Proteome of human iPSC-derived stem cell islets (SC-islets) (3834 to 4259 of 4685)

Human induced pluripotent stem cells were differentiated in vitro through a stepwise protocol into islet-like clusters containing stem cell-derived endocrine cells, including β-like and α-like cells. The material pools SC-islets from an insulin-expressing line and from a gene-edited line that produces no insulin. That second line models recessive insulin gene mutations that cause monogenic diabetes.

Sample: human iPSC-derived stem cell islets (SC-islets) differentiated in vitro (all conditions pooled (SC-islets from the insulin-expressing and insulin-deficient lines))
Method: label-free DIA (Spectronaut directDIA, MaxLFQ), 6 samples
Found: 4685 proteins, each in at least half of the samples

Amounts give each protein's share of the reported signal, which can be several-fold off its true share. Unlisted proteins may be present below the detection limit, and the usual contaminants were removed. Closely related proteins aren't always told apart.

UACA – Uveal autoantigen with coiled-coil domains and ankyrin repeats; 11 ppm
LPCAT3 – Lysophospholipid acyltransferase 5; 11 ppm
RASA4B/RASA4 – Ras GTPase-activating protein 4B; 11 ppm
BCL9L – B-cell CLL/lymphoma 9-like protein; 11 ppm
CYB561 – Transmembrane ascorbate-dependent reductase CYB561; 11 ppm
CYTH2 – Cytohesin-2; 11 ppm
HOMER1 – Homer protein homolog 1; 11 ppm
CD99L2 – CD99 antigen-like protein 2; 11 ppm
MEAF6 – Chromatin modification-related protein MEAF6; 11 ppm
LEMD3 – Inner nuclear membrane protein Man1; 11 ppm
ARK2N – Protein ARK2N; 11 ppm
COG2 – Conserved oligomeric Golgi complex subunit 2; 11 ppm
MMRN1 – Multimerin-1; 11 ppm
SPARC – SPARC; 11 ppm
RPP30 – Ribonuclease P protein subunit p30; 11 ppm
WAPL – Wings apart-like protein homolog; 11 ppm
KIAA0319L – Dyslexia-associated protein KIAA0319-like protein; 11 ppm
PALM2AKAP2 – PALM2-AKAP2 fusion protein; 11 ppm
TDRP – Testis development-related protein; 11 ppm
NCAPH – Condensin complex subunit 2; 11 ppm
NUDT12 – NAD-capped RNA hydrolase NUDT12; 11 ppm
TBC1D4 – TBC1 domain family member 4; 11 ppm
LRWD1 – Leucine-rich repeat and WD repeat-containing protein 1; 11 ppm
BORCS6 – BLOC-1-related complex subunit 6; 11 ppm
MLYCD – Malonyl-CoA decarboxylase, mitochondrial; 11 ppm
MAP1A – Microtubule-associated protein 1A; 11 ppm
CEP43 – Centrosomal protein 43; 11 ppm
NDN – Necdin; 11 ppm
MANEAL – Glycoprotein endo-alpha-1,2-mannosidase-like protein; 11 ppm
DHX38 – Pre-mRNA-splicing factor ATP-dependent RNA helicase PRP16; 11 ppm
LIG1 – DNA ligase 1; 11 ppm
TPH1 – Tryptophan 5-hydroxylase 1; 11 ppm
INTS4 – Integrator complex subunit 4; 11 ppm
PPOX – Protoporphyrinogen oxidase; 11 ppm
PAAF1 – Proteasomal ATPase-associated factor 1; 11 ppm
POLR3E – DNA-directed RNA polymerase III subunit RPC5; 11 ppm
DDX51 – ATP-dependent RNA helicase DDX51; 11 ppm, detected in 5 of 6
ANAPC2 – Anaphase-promoting complex subunit 2; 11 ppm
RIOX2 – Ribosomal oxygenase 2; 11 ppm
TRIM29 – Tripartite motif-containing protein 29; 11 ppm, detected in 5 of 6
TOP2A – DNA topoisomerase 2-alpha; 11 ppm
NEK7 – Serine/threonine-protein kinase Nek7; 11 ppm
NFATC2IP – NFATC2-interacting protein; 11 ppm
NPEPL1 – Probable aminopeptidase NPEPL1; 11 ppm
CDC16 – Cell division cycle protein 16 homolog; 11 ppm
EPB41L5 – Band 4.1-like protein 5; 11 ppm
RRP8 – Ribosomal RNA-processing protein 8; 11 ppm
OVCA2 – Esterase OVCA2; 11 ppm
STAMBP – STAM-binding protein; 11 ppm
BTN2A1 – Butyrophilin subfamily 2 member A1; 11 ppm
ANKRD28 – Serine/threonine-protein phosphatase 6 regulatory ankyrin repeat subunit A; 11 ppm
MAPKAPK2 – MAP kinase-activated protein kinase 2; 11 ppm
PRKD2 – Serine/threonine-protein kinase D2; 11 ppm
FSD1 – Fibronectin type III and SPRY domain-containing protein 1; 11 ppm
CEP135 – Centrosomal protein of 135 kDa; 11 ppm
VAT1L – Synaptic vesicle membrane protein VAT-1 homolog-like; 11 ppm
PDE5A – cGMP-specific 3',5'-cyclic phosphodiesterase; 11 ppm
PLCB4 – 1-phosphatidylinositol 4,5-bisphosphate phosphodiesterase beta-4; 11 ppm
DDX52 – Probable ATP-dependent RNA helicase DDX52; 11 ppm
ARL5B – ADP-ribosylation factor-like protein 5B; 10 ppm
SLC16A1 – Monocarboxylate transporter 1; 10 ppm
WDR12 – Ribosome biogenesis protein WDR12; 10 ppm
RTN1 – Reticulon-1; 10 ppm
MECR – Enoyl-[acyl-carrier-protein] reductase, mitochondrial; 10 ppm
RPTOR – Regulatory-associated protein of mTOR; 10 ppm, detected in 5 of 6
YTHDF3 – YTH domain-containing family protein 3; 10 ppm
NUDT1 – Oxidized purine nucleoside triphosphate hydrolase; 10 ppm
LUM – Lumican; 10 ppm, detected in 4 of 6
CLP1 – Polyribonucleotide 5'-hydroxyl-kinase Clp1; 10 ppm
PRPSAP1 – Phosphoribosyl pyrophosphate synthase-associated protein 1; 10 ppm
CHD2 – Chromodomain-helicase-DNA-binding protein 2; 10 ppm
PIBF1 – Progesterone-induced-blocking factor 1; 10 ppm
YTHDC2 – 3'-5' RNA helicase YTHDC2; 10 ppm
UQCC4 – Ubiquinol-cytochrome c reductase complex assembly factor 4; 10 ppm
SIRT1 – NAD-dependent protein deacetylase sirtuin-1; 10 ppm
MTG1 – Mitochondrial ribosome-associated GTPase 1; 10 ppm, detected in 5 of 6
SUN2 – SUN domain-containing protein 2; 10 ppm
MUC13 – Mucin-13; 10 ppm
PAWR – PRKC apoptosis WT1 regulator protein; 10 ppm
PFKFB4 – 6-phosphofructo-2-kinase/fructose-2,6-bisphosphatase 4; 10 ppm
TRAPPC1 – Trafficking protein particle complex subunit 1; 10 ppm
ASMTL – Probable bifunctional dTTP/UTP pyrophosphatase/methyltransferase protein; 10 ppm
TENM4 – Teneurin-4; 10 ppm
ERICH5 – Glutamate-rich protein 5; 10 ppm
SCYL1 – N-terminal kinase-like protein; 10 ppm
THUMPD3 – tRNA (guanine(6)-N(2))-methyltransferase THUMP3; 10 ppm
RRAGA – Ras-related GTP-binding protein A; 10 ppm
PEX1 – Peroxisomal ATPase PEX1; 10 ppm, detected in 5 of 6
AASS – Alpha-aminoadipic semialdehyde synthase, mitochondrial; 10 ppm
SOX4 – Transcription factor SOX-4; 10 ppm
FSD1L – FSD1-like protein; 10 ppm
VPS50 – Syndetin; 10 ppm, detected in 5 of 6
TRMT1 – tRNA (guanine(26)-N(2))-dimethyltransferase; 10 ppm
SUSD2 – Sushi domain-containing protein 2; 10 ppm
FRAS1 – Extracellular matrix organizing protein FRAS1; 10 ppm
DNAJC1 – DnaJ homolog subfamily C member 1; 10 ppm
PCDHGB4/PCDHGB7/PCDHGB6/… – Protocadherin gamma-B4; 9.9 ppm
MRPL21 – Large ribosomal subunit protein bL21m; 9.9 ppm
CXXC1 – CXXC-type zinc finger protein 1; 9.9 ppm
CEBPZ – CCAAT/enhancer-binding protein zeta; 9.9 ppm
SIPA1L3 – Signal-induced proliferation-associated 1-like protein 3; 9.9 ppm
NSUN4 – 5-cytosine rRNA methyltransferase NSUN4; 9.9 ppm
INPP1 – Inositol polyphosphate 1-phosphatase; 9.9 ppm
ACSF2 – Medium-chain acyl-CoA ligase ACSF2, mitochondrial; 9.9 ppm
MTR – Methionine synthase; 9.9 ppm, detected in 5 of 6
RAD17 – Cell cycle checkpoint protein RAD17; 9.8 ppm
HSPA4L – Heat shock 70 kDa protein 4L; 9.8 ppm
EXTL2 – Exostosin-like 2; 9.8 ppm
FKBP15 – FK506-binding protein 15; 9.8 ppm
SLC27A4 – Long-chain fatty acid transport protein 4; 9.8 ppm
SEC24B – Protein transport protein Sec24B; 9.8 ppm
HECTD1 – E3 ubiquitin-protein ligase HECTD1; 9.8 ppm
TUBGCP2 – Gamma-tubulin complex component 2; 9.8 ppm
GMEB1 – Glucocorticoid modulatory element-binding protein 1; 9.7 ppm
RSRC2 – Arginine/serine-rich coiled-coil protein 2; 9.7 ppm
TAF8 – Transcription initiation factor TFIID subunit 8; 9.7 ppm
DSN1 – Kinetochore-associated protein DSN1 homolog; 9.7 ppm
TMEM161A – Transmembrane protein 161A; 9.7 ppm
SOWAHC – Ankyrin repeat domain-containing protein SOWAHC; 9.7 ppm
ZMYM2 – Zinc finger MYM-type protein 2; 9.7 ppm
CANT1 – Soluble calcium-activated nucleotidase 1; 9.7 ppm
CNOT9 – CCR4-NOT transcription complex subunit 9; 9.7 ppm
RNF31 – E3 ubiquitin-protein ligase RNF31; 9.7 ppm
TBRG4 – FAST kinase domain-containing protein 4; 9.7 ppm
LRRC41 – Leucine-rich repeat-containing protein 41; 9.6 ppm
SMARCAL1 – SWI/SNF-related matrix-associated actin-dependent regulator of chromatin subfamily A-like protein 1; 9.6 ppm
TAOK1 – Serine/threonine-protein kinase TAO1; 9.6 ppm
TRIM71 – E3 ubiquitin-protein ligase TRIM71; 9.6 ppm
FAIM – Fas apoptotic inhibitory molecule 1; 9.6 ppm
ALG1 – Chitobiosyldiphosphodolichol beta-mannosyltransferase; 9.6 ppm
LYSMD1 – LysM and putative peptidoglycan-binding domain-containing protein 1; 9.6 ppm
NIPBL – Nipped-B-like protein; 9.6 ppm
TUT1 – Speckle targeted PIP5K1A-regulated poly(A) polymerase; 9.5 ppm
ZNF622 – Cytoplasmic 60S subunit biogenesis factor ZNF622; 9.5 ppm
MRPS5 – Small ribosomal subunit protein uS5m; 9.5 ppm
KIF13B – Kinesin-like protein KIF13B; 9.5 ppm
BRCC3 – Lys-63-specific deubiquitinase BRCC36; 9.5 ppm
NEBL – Nebulette; 9.5 ppm
PTPRJ – Receptor-type tyrosine-protein phosphatase eta; 9.4 ppm
PPM1L – Protein phosphatase 1L; 9.4 ppm
VCPKMT – Protein N-lysine methyltransferase METTL21D; 9.4 ppm
SNIP1 – Smad nuclear-interacting protein 1; 9.4 ppm
TMTC3 – Protein O-mannosyl-transferase TMTC3; 9.4 ppm
NOL3 – Nucleolar protein 3; 9.4 ppm
ATM – Serine-protein kinase ATM; 9.3 ppm
PC – Pyruvate carboxylase, mitochondrial; 9.3 ppm
KATNAL1 – Katanin p60 ATPase-containing subunit A-like 1; 9.3 ppm
VCPIP1 – Deubiquitinating protein VCPIP1; 9.3 ppm
SLC12A2 – Solute carrier family 12 member 2; 9.3 ppm
ZNF24 – Zinc finger protein 24; 9.3 ppm
CLDN3 – Claudin-3; 9.3 ppm
NGRN – Neugrin; 9.3 ppm, detected in 5 of 6
CIAO2A – Cytosolic iron-sulfur assembly component 2A; 9.2 ppm
AS3MT – Arsenite methyltransferase; 9.2 ppm, detected in 4 of 6
ERGIC2 – Endoplasmic reticulum-Golgi intermediate compartment protein 2; 9.2 ppm
DDX27 – Probable ATP-dependent RNA helicase DDX27; 9.2 ppm
KDF1 – Keratinocyte differentiation factor 1; 9.2 ppm
CAP2 – Adenylyl cyclase-associated protein 2; 9.2 ppm
RNF213 – E3 ubiquitin-protein ligase RNF213; 9.1 ppm
PSME4 – Proteasome activator complex subunit 4; 9.1 ppm
ANAPC7 – Anaphase-promoting complex subunit 7; 9.1 ppm
ZNF691 – Zinc finger protein 691; 9.1 ppm
LAMA5 – Laminin subunit alpha-5; 9.1 ppm
ZC3H7A – Zinc finger CCCH domain-containing protein 7A; 9.1 ppm
GABPB1 – GA-binding protein subunit beta-1; 9.1 ppm
CIBAR1 – CBY1-interacting BAR domain-containing protein 1; 9.1 ppm
CRYZL1 – Quinone oxidoreductase-like protein 1; 9.1 ppm
GOLGA1 – Golgin subfamily A member 1; 9.1 ppm
TJAP1 – Tight junction-associated protein 1; 9.1 ppm
PLEKHA7 – Pleckstrin homology domain-containing family A member 7; 9.1 ppm
ATL3 – Atlastin-3; 9 ppm
FAM98A – Protein FAM98A; 9 ppm
BCS1L – Mitochondrial chaperone BCS1; 9 ppm
REEP6 – Receptor expression-enhancing protein 6; 9 ppm
CEP131 – Centrosomal protein of 131 kDa; 9 ppm
PRORP – Mitochondrial ribonuclease P catalytic subunit; 9 ppm
SCYL2 – SCY1-like protein 2; 9 ppm
PHLDB2 – Pleckstrin homology-like domain family B member 2; 9 ppm
PRRC2B – Protein PRRC2B; 9 ppm
BMS1 – Ribosome biogenesis protein BMS1 homolog; 9 ppm
PRP4K – Serine/threonine-protein kinase PRP4 homolog; 8.9 ppm
IFT46 – Intraflagellar transport protein 46 homolog; 8.9 ppm
HACD2 – Very-long-chain (3R)-3-hydroxyacyl-CoA dehydratase 2; 8.9 ppm
BRD8 – Bromodomain-containing protein 8; 8.9 ppm
PPP1R14A – Protein phosphatase 1 regulatory subunit 14A; 8.9 ppm
NOP9 – Nucleolar protein 9; 8.9 ppm
RNF214 – RING finger protein 214; 8.9 ppm
FNDC3A – Fibronectin type-III domain-containing protein 3A; 8.9 ppm
PTPRS – Receptor-type tyrosine-protein phosphatase S; 8.8 ppm
CYP27A1 – Sterol 26-hydroxylase, mitochondrial; 8.8 ppm, detected in 5 of 6
CPLX1 – Complexin-1; 8.8 ppm
DENND4C – DENN domain-containing protein 4C; 8.8 ppm
CYP2U1 – Cytochrome P450 2U1; 8.8 ppm
CXorf38 – Uncharacterized protein CXorf38; 8.8 ppm
ABT1 – Activator of basal transcription 1; 8.7 ppm
NOC3L – Nucleolar complex protein 3 homolog; 8.7 ppm
POLR2G – DNA-directed RNA polymerase II subunit RPB7; 8.7 ppm
PARD3 – Partitioning defective 3 homolog; 8.7 ppm
SF3B4 – Splicing factor 3B subunit 4; 8.7 ppm
WDR37 – WD repeat-containing protein 37; 8.7 ppm
USP15 – Ubiquitin carboxyl-terminal hydrolase 15; 8.7 ppm
RPH3AL – Rab effector Noc2; 8.7 ppm
PPM1F – Protein phosphatase 1F; 8.6 ppm
TSEN54 – tRNA-splicing endonuclease subunit Sen54; 8.6 ppm
PAK1IP1 – p21-activated protein kinase-interacting protein 1; 8.6 ppm
ACSL4 – Long-chain-fatty-acid--CoA ligase 4; 8.6 ppm
MCAT – Malonyl-CoA-acyl carrier protein transacylase, mitochondrial; 8.6 ppm
TRRAP – Isoform of Q9Y4A5, Transformation/transcription domain-associated protein; 8.6 ppm
RBBP8NL – RBBP8 N-terminal-like protein; 8.6 ppm
CASKIN2 – Caskin-2; 8.5 ppm
GLYR1 – Cytokine-like nuclear factor N-PAC; 8.5 ppm
S100A8 – Protein S100-A8; 8.5 ppm, detected in 4 of 6
ATG3 – Ubiquitin-like-conjugating enzyme ATG3; 8.5 ppm
CEP41 – Centrosomal protein of 41 kDa; 8.5 ppm
NUB1 – NEDD8 ultimate buster 1; 8.5 ppm
KIAA1549 – UPF0606 protein KIAA1549; 8.5 ppm
UBE3C – Ubiquitin-protein ligase E3C; 8.5 ppm
EPS15 – Epidermal growth factor receptor substrate 15; 8.5 ppm
NR2F2 – COUP transcription factor 2; 8.5 ppm
SHPK – Sedoheptulokinase; 8.5 ppm
GLIPR2 – Golgi-associated plant pathogenesis-related protein 1; 8.5 ppm
RNF113A – E3 ubiquitin-protein ligase RNF113A; 8.5 ppm
RNF123 – E3 ubiquitin-protein ligase RNF123; 8.5 ppm, detected in 5 of 6
CRTAC1 – Cartilage acidic protein 1; 8.5 ppm
HDAC4 – Histone deacetylase 4; 8.4 ppm
ZNF581 – Zinc finger protein 581; 8.4 ppm
ALG2 – Alpha-1,3/1,6-mannosyltransferase ALG2; 8.4 ppm
COG8 – Conserved oligomeric Golgi complex subunit 8; 8.4 ppm
MED22 – Mediator of RNA polymerase II transcription subunit 22; 8.4 ppm
INTS11 – Integrator complex subunit 11; 8.4 ppm
QNG1 – Queuosine 5'-phosphate N-glycosylase/hydrolase; 8.4 ppm
SIGIRR – Single Ig IL-1-related receptor; 8.4 ppm
TMEM9B – Transmembrane protein 9B; 8.4 ppm
RPL37A – Large ribosomal subunit protein eL43; 8.4 ppm
PTPN6 – Tyrosine-protein phosphatase non-receptor type 6; 8.4 ppm
ANK3 – Ankyrin-3; 8.4 ppm
SCYL3 – Protein-associating with the carboxyl-terminal domain of ezrin; 8.3 ppm
NMD3 – 60S ribosomal export protein NMD3; 8.3 ppm
UBE2J1 – Ubiquitin-conjugating enzyme E2 J1; 8.3 ppm
UBAC1 – Ubiquitin-associated domain-containing protein 1; 8.3 ppm
KIN – DNA/RNA-binding protein KIN17; 8.3 ppm
TRMT5 – tRNA (guanine(37)-N(1))-methyltransferase; 8.3 ppm
STK10 – Serine/threonine-protein kinase 10; 8.3 ppm
WNK2 – Serine/threonine-protein kinase WNK2; 8.3 ppm
UBR1 – E3 ubiquitin-protein ligase UBR1; 8.3 ppm
TRIM26 – Tripartite motif-containing protein 26; 8.3 ppm
GRHL2 – Grainyhead-like protein 2 homolog; 8.3 ppm
ATXN2 – Isoform of Q99700, LsmAD domain-containing protein; 8.3 ppm
DAPK1 – Death-associated protein kinase 1; 8.2 ppm
TMEM201 – Transmembrane protein 201; 8.2 ppm
DDX24 – ATP-dependent RNA helicase DDX24; 8.2 ppm
GPBP1 – Vasculin; 8.2 ppm
UPF2 – Regulator of nonsense transcripts 2; 8.2 ppm
CTBS – Di-N-acetylchitobiase; 8.2 ppm
MPP7 – MAGUK p55 subfamily member 7; 8.2 ppm
RASGRP1 – RAS guanyl-releasing protein 1; 8.2 ppm
SMC6 – Structural maintenance of chromosomes protein 6; 8.2 ppm
SEPTIN6 – Septin-6; 8.2 ppm
ZNF703 – Zinc finger protein 703; 8.2 ppm
SHMT1 – Serine hydroxymethyltransferase, cytosolic; 8.2 ppm
GGT7 – Glutathione hydrolase 7; 8.2 ppm
RABGAP1 – Rab GTPase-activating protein 1; 8.2 ppm
PDSS2 – All trans-polyprenyl-diphosphate synthase PDSS2; 8.1 ppm
RCOR1 – REST corepressor 1; 8.1 ppm
ZKSCAN8 – Zinc finger protein with KRAB and SCAN domains 8; 8.1 ppm
TRMT6 – tRNA (adenine(58)-N(1))-methyltransferase non-catalytic subunit TRM6; 8.1 ppm
ZNF318 – Zinc finger protein 318; 8.1 ppm
CHTF18 – Chromosome transmission fidelity protein 18 homolog; 8 ppm
TRAPPC5 – Trafficking protein particle complex subunit 5; 8 ppm
TBL3 – Transducin beta-like protein 3; 8 ppm
NAPB – Beta-soluble NSF attachment protein; 8 ppm
IHH – Indian hedgehog protein; 8 ppm
UIMC1 – BRCA1-A complex subunit RAP80; 8 ppm
RBCK1 – RanBP-type and C3HC4-type zinc finger-containing protein 1; 8 ppm
CASTOR2 – Cytosolic arginine sensor for mTORC1 subunit 2; 8 ppm
TRAFD1 – TRAF-type zinc finger domain-containing protein 1; 8 ppm
PPIP5K2 – Inositol hexakisphosphate and diphosphoinositol-pentakisphosphate kinase 2; 7.9 ppm
ZFAND2B – AN1-type zinc finger protein 2B; 7.9 ppm
ANAPC1 – Anaphase-promoting complex subunit 1; 7.9 ppm
DFFB – DNA fragmentation factor subunit beta; 7.9 ppm
TNPO2 – Transportin-2; 7.9 ppm
PPCDC – Phosphopantothenoylcysteine decarboxylase; 7.9 ppm
SLAIN2 – SLAIN motif-containing protein 2; 7.9 ppm
ATG9A – Autophagy-related protein 9A; 7.9 ppm
BIRC6 – Dual E2 ubiquitin-conjugating enzyme/E3 ubiquitin-protein ligase BIRC6; 7.8 ppm
SCD5 – Stearoyl-CoA desaturase 5; 7.8 ppm
ABCC8 – Isoform of Q09428, ABC transmembrane type-1 domain-containing protein; 7.8 ppm
WDR26 – WD repeat-containing protein 26; 7.8 ppm
GDA – Guanine deaminase; 7.8 ppm
HECW2 – E3 ubiquitin-protein ligase HECW2; 7.8 ppm
ACADS – Short-chain specific acyl-CoA dehydrogenase, mitochondrial; 7.8 ppm, detected in 5 of 6
HLTF – Helicase-like transcription factor; 7.8 ppm
ACSS2 – Acetyl-coenzyme A synthetase, cytoplasmic; 7.8 ppm
SLC41A3 – Solute carrier family 41 member 3; 7.7 ppm
ASL – Argininosuccinate lyase; 7.7 ppm
C11orf52 – Uncharacterized protein C11orf52; 7.7 ppm
PIGO – GPI ethanolamine phosphate transferase 3, catalytic subunit; 7.7 ppm
RNGTT – mRNA-capping enzyme; 7.7 ppm
SCAF1 – Splicing factor, arginine/serine-rich 19; 7.7 ppm
RPL7L1 – Ribosomal protein uL30-like; 7.7 ppm
ACBD5 – Acyl-CoA-binding domain-containing protein 5; 7.7 ppm
OSGEP – tRNA N6-adenosine threonylcarbamoyltransferase; 7.7 ppm
RELCH – RAB11-binding protein RELCH; 7.7 ppm
ARID2 – AT-rich interactive domain-containing protein 2; 7.7 ppm
STK11IP – Serine/threonine-protein kinase 11-interacting protein; 7.7 ppm
MIS12 – Protein MIS12 homolog; 7.7 ppm
COMMD4 – COMM domain-containing protein 4; 7.7 ppm
LYRM2 – LYR motif-containing protein 2; 7.6 ppm
EXD2 – Exonuclease 3'-5' domain-containing protein 2; 7.6 ppm
PPP2R5E – Serine/threonine-protein phosphatase 2A 56 kDa regulatory subunit epsilon isoform; 7.6 ppm
CMIP – C-Maf-inducing protein; 7.6 ppm
SPG21 – Maspardin; 7.6 ppm
RANBP6 – Ran-binding protein 6; 7.6 ppm
MMP15 – Matrix metalloproteinase-15; 7.6 ppm
DDHD2 – Triacylglycerol hydrolase DDHD2; 7.6 ppm
TAF4 – Transcription initiation factor TFIID subunit 4; 7.6 ppm
PLD1 – Phospholipase D1; 7.6 ppm
ABCC1 – Multidrug resistance-associated protein 1; 7.6 ppm
NSD3 – Histone-lysine N-methyltransferase NSD3; 7.6 ppm
CLCC1 – Chloride channel CLIC-like protein 1; 7.5 ppm
DHTKD1 – 2-oxoadipate dehydrogenase complex component E1; 7.5 ppm
CCDC8 – Coiled-coil domain-containing protein 8; 7.5 ppm
PVR – Isoform of P15151, Poliovirus receptor; 7.5 ppm
URI1 – Unconventional prefoldin RPB5 interactor 1; 7.5 ppm
PARD3B – Partitioning defective 3 homolog B; 7.5 ppm
BCKDK – Branched-chain alpha-ketoacid dehydrogenase kinase; 7.5 ppm
STMN3 – Stathmin-3; 7.5 ppm
DHX57 – Putative ATP-dependent RNA helicase DHX57; 7.5 ppm
ATP9A – Probable phospholipid-transporting ATPase IIA; 7.5 ppm, detected in 5 of 6
STK38L – Serine/threonine-protein kinase 38-like; 7.5 ppm, detected in 5 of 6
MOSPD2 – Motile sperm domain-containing protein 2; 7.5 ppm
PLEKHA5 – Pleckstrin homology domain-containing family A member 5; 7.4 ppm
WDR7 – WD repeat-containing protein 7; 7.4 ppm
NIP7 – 60S ribosome subunit biogenesis protein NIP7 homolog; 7.4 ppm
AFF4 – AF4/FMR2 family member 4; 7.4 ppm
ABAT – 4-aminobutyrate aminotransferase, mitochondrial; 7.4 ppm
HOMER3 – Homer protein homolog 3; 7.4 ppm
DHRS1 – Dehydrogenase/reductase SDR family member 1; 7.4 ppm
WDR36 – WD repeat-containing protein 36; 7.4 ppm
GLMN – Glomulin; 7.4 ppm
SETDB1 – Histone-lysine N-methyltransferase SETDB1; 7.3 ppm
ANO6 – Anoctamin-6; 7.3 ppm
SHROOM2 – Protein Shroom2; 7.3 ppm
RFC5 – Replication factor C subunit 5; 7.3 ppm
WDR13 – WD repeat-containing protein 13; 7.3 ppm
EXOC3 – Exocyst complex component 3; 7.3 ppm
INO80C – INO80 complex subunit C; 7.3 ppm
BNIP3 – BCL2/adenovirus E1B 19 kDa protein-interacting protein 3; 7.3 ppm
MEIS2 – Homeobox protein Meis2; 7.3 ppm
NT5C3A – Cytosolic 5'-nucleotidase 3A; 7.3 ppm
RTF2 – Replication termination factor 2; 7.3 ppm
CDC42EP3 – Cdc42 effector protein 3; 7.2 ppm
HMCES – Abasic site processing protein HMCES; 7.2 ppm
VPS26B – Vacuolar protein sorting-associated protein 26B; 7.2 ppm
AKAP17A – A-kinase anchor protein 17A; 7.2 ppm
H6PD – GDH/6PGL endoplasmic bifunctional protein; 7.2 ppm
MSL1 – Male-specific lethal 1 homolog; 7.2 ppm
TRIT1 – tRNA dimethylallyltransferase; 7.2 ppm
TBC1D5 – TBC1 domain family member 5; 7.1 ppm
PHF3 – PHD finger protein 3; 7.1 ppm
CYP2S1 – Cytochrome P450 2S1; 7.1 ppm, detected in 5 of 6
AGO3 – Protein argonaute-3; 7.1 ppm
CSNK1G2 – Casein kinase I isoform gamma-2; 7.1 ppm
MTCL1 – Microtubule cross-linking factor 1; 7.1 ppm
UTP25 – U3 small nucleolar RNA-associated protein 25 homolog; 7.1 ppm
MROH1 – Maestro heat-like repeat-containing protein family member 1; 7 ppm
MRPL16 – Large ribosomal subunit protein uL16m; 7 ppm
CEP85 – Centrosomal protein of 85 kDa; 7 ppm
CUL5 – Cullin-5; 7 ppm
SUZ12 – Polycomb protein SUZ12; 7 ppm
PINX1 – PIN2/TERF1-interacting telomerase inhibitor 1; 7 ppm
TASOR – Protein TASOR; 7 ppm
MYOF – Myoferlin; 7 ppm
MYO5B – Unconventional myosin-Vb; 7 ppm, detected in 5 of 6
C2CD2L – Phospholipid transfer protein C2CD2L; 7 ppm
EGLN1 – Egl nine homolog 1; 7 ppm
WDR41 – WD repeat-containing protein 41; 7 ppm
SENP3 – Sentrin-specific protease 3; 7 ppm
ETV6 – Transcription factor ETV6; 7 ppm
MTUS2 – Microtubule-associated tumor suppressor candidate 2; 7 ppm
GPATCH8 – G patch domain-containing protein 8; 6.9 ppm
DGLUCY – D-glutamate cyclase, mitochondrial; 6.9 ppm
MRTFA – Myocardin-related transcription factor A; 6.9 ppm
SLC44A1 – Choline transporter-like protein 1; 6.9 ppm
ARMC8 – Armadillo repeat-containing protein 8; 6.9 ppm
POFUT2 – GDP-fucose protein O-fucosyltransferase 2; 6.9 ppm
TOR2A – Torsin-2A; 6.9 ppm
SNX18 – Sorting nexin-18; 6.9 ppm
POP1 – Ribonucleases P/MRP protein subunit POP1; 6.9 ppm
RP9 – Retinitis pigmentosa 9 protein; 6.9 ppm
ECSIT – Evolutionarily conserved signaling intermediate in Toll pathway, mitochondrial; 6.9 ppm
PLCG2 – 1-phosphatidylinositol 4,5-bisphosphate phosphodiesterase gamma-2; 6.9 ppm
NPTXR – Neuronal pentraxin receptor; 6.9 ppm
POLR3B – DNA-directed RNA polymerase III subunit RPC2; 6.9 ppm
RFLNA – Refilin-A; 6.9 ppm
SCAF11 – Protein SCAF11; 6.9 ppm
FKBP5 – Peptidyl-prolyl cis-trans isomerase FKBP5; 6.8 ppm
OSCP1 – Protein OSCP1; 6.8 ppm
HIRA – Protein HIRA; 6.8 ppm
FAH – Fumarylacetoacetase; 6.8 ppm
DIDO1 – Death-inducer obliterator 1; 6.8 ppm
ABCF2 – ATP-binding cassette sub-family F member 2; 6.8 ppm
PIK3C2A – Phosphatidylinositol 4-phosphate 3-kinase C2 domain-containing subunit alpha; 6.8 ppm
IMP4 – U3 small nucleolar ribonucleoprotein protein IMP4; 6.8 ppm
PDPK1/PDPK2P – 3-phosphoinositide-dependent protein kinase 1; 6.8 ppm
ABHD17B – Alpha/beta hydrolase domain-containing protein 17B; 6.8 ppm
TRIM56 – E3 ubiquitin-protein ligase TRIM56; 6.8 ppm
PUM2 – Pumilio homolog 2; 6.8 ppm
PSMG2 – Proteasome assembly chaperone 2; 6.7 ppm
GTPBP3 – 5-taurinomethyluridine-[tRNA] synthase subunit GTPB3, mitochondrial; 6.7 ppm
AHCTF1 – Protein ELYS; 6.7 ppm
IFI16 – Gamma-interferon-inducible protein 16; 6.7 ppm
PKP4 – Plakophilin-4; 6.7 ppm
XRN1 – 5'-3' exoribonuclease 1; 6.7 ppm
PLOD2 – Procollagen-lysine,2-oxoglutarate 5-dioxygenase 2; 6.7 ppm
DYRK1A – Dual specificity tyrosine-phosphorylation-regulated kinase 1A; 6.7 ppm, detected in 5 of 6
TBC1D10B – TBC1 domain family member 10B; 6.7 ppm
PLEKHA1 – Pleckstrin homology domain-containing family A member 1; 6.7 ppm
CEP170B – Centrosomal protein of 170 kDa protein B; 6.6 ppm
UBN2 – Ubinuclein-2; 6.6 ppm
CAVIN2 – Caveolae-associated protein 2; 6.6 ppm
VPS41 – Vacuolar protein sorting-associated protein 41 homolog; 6.6 ppm
MADD – MAP kinase-activating death domain protein; 6.6 ppm
HECTD4 – Probable E3 ubiquitin-protein ligase HECTD4; 6.6 ppm, detected in 5 of 6
REM2 – GTP-binding protein REM 2; 6.6 ppm
CEMIP2 – Cell surface hyaluronidase CEMIP2; 6.6 ppm